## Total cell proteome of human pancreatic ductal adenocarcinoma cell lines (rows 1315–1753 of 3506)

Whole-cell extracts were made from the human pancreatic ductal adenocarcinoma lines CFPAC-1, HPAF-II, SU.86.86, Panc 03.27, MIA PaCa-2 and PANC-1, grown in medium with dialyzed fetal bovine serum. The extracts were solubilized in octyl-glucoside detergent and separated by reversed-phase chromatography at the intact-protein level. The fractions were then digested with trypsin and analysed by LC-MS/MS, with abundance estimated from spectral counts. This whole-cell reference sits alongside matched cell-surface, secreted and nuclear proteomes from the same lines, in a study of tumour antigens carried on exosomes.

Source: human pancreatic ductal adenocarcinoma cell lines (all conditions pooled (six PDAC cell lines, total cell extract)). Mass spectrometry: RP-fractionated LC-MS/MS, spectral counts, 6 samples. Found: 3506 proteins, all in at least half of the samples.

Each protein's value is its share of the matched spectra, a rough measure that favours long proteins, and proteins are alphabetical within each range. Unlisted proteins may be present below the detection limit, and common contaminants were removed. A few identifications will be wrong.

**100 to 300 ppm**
* ACP6
* ACYP1
* ADIRF
* ADNP
* ATP2B4
* ATP6AP2
* BCL2L13
* CLCC1
* CMBL
* CPT2
* CZIB
* DDX3X
* DLG1
* DYNC1LI1
* EIF1AX
* EIF4EBP1
* EIF5B
* EN1
* ENOPH1
* EPS15
* ETHE1
* FAM114A1
* FAM50A
* GBA1
* GLRX5
* GPA33
* GSDMD
* GTF2F2
* H1-4
* H3C1
* HP1BP3
* HS1BP3
* HSDL2
* IKBIP
* IWS1
* LEO1
* LNPEP
* MBNL1
* MELTF
* MRPL1
* MRPL15
* MRPL3
* MRPL4
* MYL12A
* NAPA
* NDUFA8
* NHP2
* NHSL3
* NT5C
* NUP98
* PARVA
* PEG10
* PIGS
* PPIE
* PPP1R18
* PPP1R21
* PPT1
* PSPC1
* RANBP3
* RBMXL1
* RCN2
* RPL8
* SCEL
* SEC22B
* SORD
* SRP14
* STAT3
* STX5
* TACO1
* TATDN1
* TIMM50
* TMEM214
* UQCRFS1P1
* VPS37B
* WASL

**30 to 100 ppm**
* AACS
* AAMDC
* AAR2
* ABCE1
* ACAA1
* ACADM
* ACO1
* ACOT7
* ACSL4
* ACTR10
* ADGRE5
* AIMP2
* AK3
* AKAP13
* AKR1C1
* AKR7A3
* ALDH3A1
* ALDH4A1
* ALG5
* ANPEP
* AP2A2
* AP2B1
* ARFGAP1
* ARFGAP2
* ARFGAP3
* ARMT1
* ARPC5L
* ARRB1
* ASPSCR1
* ATP6V1A
* ATXN2
* BAG5
* BAIAP2
* BAZ1B
* BCAM
* BCKDHA
* BCL10
* BLMH
* BST2
* BZW2
* C11orf68
* C1orf50
* CALD1
* CASP7
* CAVIN2
* CBFB
* CBR3
* CCAR1
* CD46
* CDCP1
* CEACAM5
* CEP170
* CERS2
* CETN2
* CFDP1
* CKMT1A
* CLPP
* CLTB
* CLU
* CMPK2
* CNKSR1
* CNPY3
* COA4
* COPS3
* COPS5
* COPS6
* CORO1A
* COX5B
* COX6B1
* COX7A2
* CPOX
* CRIP2
* CST3
* CSTF3
* CTBP1
* CTNNBL1
* CTSH
* CWC27
* CXADR
* CYB5R2
* DARS2
* DCTD
* DCUN1D1
* DDTL
* DDX5
* DHFR
* DNAJB11
* DNAJC3
* DNAJC9
* DNM1L
* DOHH
* EBNA1BP2
* ECE1
* EEF1E1
* EIF4E
* EIF4G2
* ELAVL1
* ELOB
* ELOVL1
* EML2
* EPHB2
* EPN1
* EPS8L1
* ERC1
* FADD
* FAHD1
* FAM162A
* FBP1
* FIS1
* FLAD1
* FLNC
* FLOT1
* FTL
* FUCA2
* GALM
* GAR1
* GBE1
* GBP2
* GCLC
* GET4
* GFPT1
* GGPS1
* GHITM
* GID8
* GNE
* GNPDA1
* GNPNAT1
* GOLGA4
* GPD2
* GRB2
* GRN
* GSDMB
* GSTT1
* H1-0
* H1-10
* H2AX
* HACD3
* HDAC1
* HDHD5
* HGS
* HIBCH
* HLA-H
* HMGCL
* HSD17B2
* HSP90AB4P
* HTATIP2
* IDH3B
* IDI1
* IFIT1
* IFITM3
* IGFBP3
* ILKAP
* IPO9
* IRF2BPL
* IRGQ
* ISCU
* IST1
* KIF13B
* KLK6
* KPNA1
* KYNU
* LACTB2
* LAMC1
* LAMC2
* LAMP1
* LPCAT4
* LRRC1
* LSR
* LYAR
* MAGOH
* MAN2B1
* MAPK14
* MBOAT7
* ME3
* MET
* METAP2
* MFAP1
* MMAB
* MMUT
* MRE11
* MRPL13
* MRPL24
* MRPL38
* MRPL44
* MRPL49
* MRPL58
* MRPL9
* MRPS22
* MRPS23
* MRPS34
* MTHFD2
* MUC1
* NACA4P
* NBN
* NCK1
* NDRG1
* NDRG3
* NDUFB10
* NDUFB9
* NDUFS3
* NDUFV2
* NHERF2
* NIPSNAP2
* NNMT
* NOL3
* NOMO3
* NOP16
* NPM3
* NR2C2AP
* NSF
* NTPCR
* NUBP1
* NUCB2
* NUDCD2
* NUDCD3
* NUP107
* OAS1
* OCIAD2
* OGA
* OSBP
* OVCA2
* P4HA1
* PAPSS1
* PCBD1
* PCK2
* PCNP
* PCYOX1
* PDHA1
* PDIA5
* PELP1
* PEX14
* PFKL
* PGRMC2
* PHACTR4
* PIN4
* PIR
* PLAT
* PLBD2
* PMM2
* PMPCA
* PMVK
* PNN
* PNPT1
* PODXL
* POLR2E
* POTEF
* PPIH
* PPME1
* PPP1CB
* PPP2R5D
* PRKAR2A
* PRPF3
* PSIP1
* PSMD12
* PSMD5
* PSMD7
* PSMD8
* PTPN12
* PTX3
* PUS7
* PYCR3
* QPRT
* RABGAP1
* RABL6
* RARRES1
* RBM25
* RBM27
* RBM4
* RBMS2
* RCOR1
* RNF40
* RPA2
* RPA3
* RPL21
* RPL27A
* RPL29
* RPRD2
* RPS11
* RPS13
* RPS15A
* RPS16
* RPS18
* RPS23
* RPS27
* RTN3
* RUVBL2
* S100A14
* SAP30BP
* SARS2
* SCAF11
* SCAMP1
* SCD
* SCLY
* SCOC
* SDF2L1
* SDHB
* SDSL
* SEC31A
* SEC63
* SEPHS1
* SERPINB8
* SH3GLB2
* SHC1
* SHMT1
* SIAE
* SIRT5
* SLAIN2
* SLC12A2
* SLC25A24
* SLC25A6
* SMARCE1
* SMNDC1
* SNCG
* SNRPA
* SNRPB2
* SNRPC
* SPAG7
* SPATS2L
* SPINT2
* SRM
* SRP19
* SRP72
* SRSF5
* ST14
* STUB1
* STX4
* SUCLA2
* SUMF2
* SUMO1
* SYMPK
* SYPL1
* TACC2
* TAP1
* TAPBP
* TAX1BP3
* TBC1D5
* TCEAL4
* TCERG1
* THYN1
* TIAL1
* TIMM8A
* TMEM205
* TMEM30A
* TMX1
* TOR1AIP2
* TRIM25
* TRIOBP
* TRMT10C
* TSG101
* UAP1
* UBA3
* UBA7
* UBE2V1
* UBL4A
* UBQLN1
* UFD1
* UGP2
* UPF1
* UQCRFS1
* VPS28
* WDR44
* WDR77
* ZC3H14
* ZC3H15